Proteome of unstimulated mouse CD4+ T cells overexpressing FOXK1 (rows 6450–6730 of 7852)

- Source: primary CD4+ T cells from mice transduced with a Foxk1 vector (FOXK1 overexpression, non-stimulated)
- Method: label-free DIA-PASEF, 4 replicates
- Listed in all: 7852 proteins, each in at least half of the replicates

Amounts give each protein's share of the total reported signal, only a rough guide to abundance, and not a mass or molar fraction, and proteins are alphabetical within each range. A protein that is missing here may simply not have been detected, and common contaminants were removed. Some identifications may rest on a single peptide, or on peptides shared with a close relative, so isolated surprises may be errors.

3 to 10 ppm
- 2410002F23Rik [Q3TE80]
- Abca2 [P41234]
- Abca3 [Q8R420]
- Abcb6 [Q9DC29]
- Abhd14b [E9QN99]
- Adck1 [Q9D0L4]
- Adck5 [Q80V03]
- Akap12 [Q9WTQ5]
- Ankrd39 [Q9D2X0]
- Apex2 [A2AFM3]
- Appbp2 [Q9DAX9]
- Appl2 [Q8K3G9]
- Arhgef3 [Q91X46]
- Arl15 [Q8BGR6]
- Arsa [P50428]
- Asxl2 [Q8BZ32]
- Atp6v1f [Q9D1K2]
- Bbx [Q8VBW5]
- Bcdin3d [Q91YP1]
- Bcl2l14 [Q9CPT0]
- Bend3 [Q6PAL0]
- Bhlhe40 [O35185]
- Bhmt [O35490]
- Bloc1s2 [Q9CWG9]
- Bscl2 [Q9Z2E9]
- Calcoco1 [Q8CGU1]
- Ccdc71 [Q8VEG0]
- Ccndbp1 [Q3TVC7]
- Ccr4 [P51680]
- Cd101 [A8E0Y8]
- Cd40lg [P27548]
- Cd80 [Q00609]
- Cdc37l1 [Q9CZP7]
- Cdk8 [Q8R3L8]
- Cenpt [Q3TJM4]
- Cep131 [Q62036]
- Cep19 [Q9CQA8]
- Cep76 [Q0VEJ0]
- Chfr [Q810L3]
- Chtf8 [P0CG15]
- Clec11a [O88200]
- Cnnm4 [Q69ZF7]
- Col6a1 [Q04857]
- Col9a1 [Q05722]
- Cox10 [Q8CFY5]
- Cox11 [Q6P8I6]
- Cpq [Q9WVJ3]
- Crip2 [Q9DCT8]
- Csnk1e [Q9JMK2]
- Ctsl [P06797]
- Cyb5d2 [Q5SSH8]
- Cyth2 [P63034]
- D3Ertd751e [Q8BGN2]
- Dennd1b [Q3U1T9]
- Dipk2a [Q3USZ8]
- Dna2 [Q6ZQJ5]
- Dnaja4 [Q9JMC3]
- Dop1a [Q8BL99]
- Eapp [Q5BU09]
- Edrf1 [Q6GQV7]
- Eef1akmt4 [P0DPE0]
- Eef2kmt [Q3UZW7]
- Eme1 [Q8BJW7]
- Entpd1 [P55772]
- Entpd6 [Q3U0P5]
- Ercc8 [Q8CFD5]
- Fbxl18 [E9PYR1]
- Fbxl6 [Q9QXW0]
- Fmo5 [P97872]
- Gdap2 [Q9DBL2]
- Ggnbp2 [Q5SV77]
- Ggta1 [P23336]
- Gm45871 [A0A1B0GRI9]
- Gm6710 [A2ART0]
- Gnptab [Q69ZN6]
- Gramd1a [Q8VEF1]
- Grin3b [F7BA29]
- Gstcd [Q5RL51]
- Gtf3c6 [Q9D8P7]
- Gtpbp6 [Q3U6U5]
- Gzf1 [Q4VBD9]
- Hal [P35492]
- Haus2 [Q9CQS9]
- Hdac5 [Q9Z2V6]
- Herpud2 [Q9JJC9]
- Hps3 [Q91VB4]
- Ice2 [Q3UZ18]
- Ifnar1 [P33896]
- Ikzf5 [Q8BU00]
- Ilrun [Q3TT38]
- Ing2 [Q9ESK4]
- Ints6l [Q8BND4]
- Ipp [P28575]
- Iqcb1 [Q8BP00]
- Iqgap3 [F8VQ29]
- Irf1 [P15314]
- Jade3 [Q6IE82]
- Kat2b [Q9JHD1]
- Klhl42 [Q8BFQ9]
- Kmt2c [Q8BRH4]
- Kmt5a [Q2YDW7]
- Krcc1 [Q99JT5]
- Lamc1 [F8VQJ3]
- Lcor [A0A571BF12]
- Leprot [O89013]
- Lgals8 [Q9JL15]
- Lin9 [Q8C735]
- Llgl1 [Q80Y17]
- Lnx2 [Q91XL2]
- Luzp1 [Q8R4U7]
- Lysmd2 [G3X915]
- Map3k20 [Q9ESL4]
- Map3k3 [Q61084]
- Maskbp3 [F6RUI8]
- Mbd4 [Q9Z2D7]
- Med11 [Q9D8C6]
- Med19 [Q8C1S0]
- Med7 [Q9CZB6]
- Mettl21A [Q9CQL0]
- Mettl23 [A2AA28]
- Mfge8 [P21956]
- Mfsd8 [Q8BH31]
- Mib1 [Q80SY4]
- Mis12 [Q9CY25]
- Mknk1 [A2A8W8]
- Mmaa [Q8C7H1]
- Mocs2 [Q9Z223]
- Mrpl52 [Q9D0Y8]
- Msl3 [Q9WVG9]
- Mterf4 [Q8BVN4]
- Mtg2 [A2AFK4]
- Mthfr [Q9WU20]
- Mto1 [Q923Z3]
- Mtrfr [Q80VP5]
- Mtrr [Q8C1A3]
- Mybl2 [P48972]
- Myc [E0CZD1]
- Myo6 [Q64331]
- N4bp2l2 [Q8JZS6]
- Naa80 [Q9R123]
- Napsa [O09043]
- Narf [Q9CYQ7]
- Nccrp1 [G3X9C2]
- Nckap1 [P28660]
- Ncoa7 [Q6DFV7]
- Ncs1 [Q8BNY6]
- Ndfip1 [Q8R0W6]
- Ndst1 [Q3UHN9]
- Neu3 [Q9JMH7]
- Nfat5 [Q9WV30]
- Nfkbie [O54910]
- Niban2 [Q8R1F1]
- Noct [O35710]
- Nr2c1 [Q505F1]
- Nt5dc2 [A0A2I3BR81]
- Nxpe3 [B9EKK6]
- Ogfod2 [Q9CQ04]
- Ormdl3 [Q9CPZ6]
- Pacc1 [Q9D771]
- Pak4 [Q8BTW9]
- Parp16 [Q7TMM8]
- Pdlim7 [Q3TJD7]
- Pex10 [B1AUE5]
- Pex26 [Q8BGI5]
- Pex7 [P97865]
- Pfkfb2 [P70265]
- Pglyrp1 [O88593]
- Phlda3 [Q9WV95]
- Piezo1 [E2JF22]
- Pigw [Q8C398]
- Pik3cg [Q9JHG7]
- Pik3r2 [O08908]
- Pikfyve [Q9Z1T6]
- Pitpnm2 [Q6ZPQ6]
- Pnpla6 [Q3TRM4]
- Polg2 [Q9QZM2]
- Polrmt [Q8BKF1]
- Ppfibp1 [Q8C8U0]
- Ppp1r13l [Q5I1X5]
- Ppp1r35 [Q9D8C8]
- Prdm15 [E9Q8T2]
- Prelid1 [Q8R107]
- Prepl [Q8C167]
- Psenen [Q9CQR7]
- Ptrhd1 [D3Z4S3]
- Rab2b [P59279]
- Rab5if [Q9CQT9]
- Rad51d [O55230]
- Rai14 [Q9EP71]
- Ralgps2 [Q9ERD6]
- Rasa4 [Q6PFQ7]
- Rbms2 [Q8VC70]
- Rc3h1 [Q4VGL6]
- Rce1 [P57791]
- Rcn3 [Q8BH97]
- Rdh13 [Q8CEE7]
- Rgs1 [Q9JL25]
- Rhoc [Q62159]
- Rmi1 [Q9D4G9]
- Rnf6 [Q9DBU5]
- Rnft1 [Q9DCN7]
- Rpp14 [Q9CQH8]
- Rpp21 [Q8R040]
- Rufy3 [Q9D394]
- Rundc3b [Q6PDC0]
- Rusc1 [A0A0G2JE41]
- Samd4b [G5E8A7]
- Scap [Q6GQT6]
- Scrn3 [Q3TMH2]
- Sema4a [Q62178]
- Sema4c [Q64151]
- Septin10 [Q8C650]
- Shfl [Q8CAK3]
- Sirt4 [Q8R216]
- Siva1 [O54926]
- Slc11a2 [P49282]
- Slc12a5 [Q91V14]
- Slc35b1 [P97858]
- Slc35b3 [Q922Q5]
- Slx4ip [Q9D7Y9]
- Smyd4 [Q8BTK5]
- Snapc5 [Q8R2K7]
- Snrnp48 [Q9D361]
- Snx25 [E9Q1K0]
- Ssx2ip [Q8VC66]
- St8sia4 [Q64692]
- Stil [Q60988]
- Stxbp1 [O08599]
- Tanc1 [Q0VGY8]
- Tasor2 [Q5DTT3]
- Tbc1d2b [Q3U0J8]
- Tcf12 [Q61286]
- Tdrp [Q8C5P7]
- Tent2 [Q91YI6]
- Tex2 [Q6ZPJ0]
- Tfap4 [Q9JIZ5]
- Tgoln1 [Q62313]
- Tha1 [Q6XPS7]
- Thnsl2 [Q80W22]
- Timm8a1 [Q9WVA2]
- Tmem175 [Q9CXY1]
- Tmem263 [Q9DAM7]
- Tmem38b [Q9DAV9]
- Tmem39b [Q810L4]
- Tmem41a [Q9D8U2]
- Tnfsf4 [P43488]
- Tns1 [E9Q0S6]
- Top3a [O70157]
- Tpst2 [O88856]
- Traf4 [Q61382]
- Traip [Q8VIG6]
- Trbv12-1 [A0A0B4J1H0]
- Trbv13-3 [A0A0B4J1H2]
- Trim65 [Q8BFW4]
- Tsc1 [Q9EP53]
- Tti2 [Q8BGV4]
- Tulp3 [O88413]
- Txnl4b [Q8BUH1]
- Txnrd3 [Q99MD6]
- Ubxn8 [Q9QZ49]
- Usp30 [Q3UN04]
- Uxt [Q9WTZ0]
- Vezt [Q3ZK22]
- Vps8 [Q0P5W1]
- Wdr53 [Q9DB94]
- Zbtb9 [Q8CDC7]
- Zeb1 [Q64318]
- Zfp808 [B8JJZ4]
- Zfp84 [Q9D654]
- Zfyve1 [Q810J8]
- Zfyve27 [Q3TXX3]
- Zgrf1 [Q0VGT4]
- Zhx1 [P70121]
- Zkscan3 [Q91VW9]
- Zmat5 [Q9CQR5]
- Zmiz2 [Q8CIE2]
- Znf131 [Q8K3J5]
- Znf263 [Q8CF60]
- Znf335 [A2A5K6]
- Znf428 [Q8C1M2]
- Zranb3 [Q6NZP1]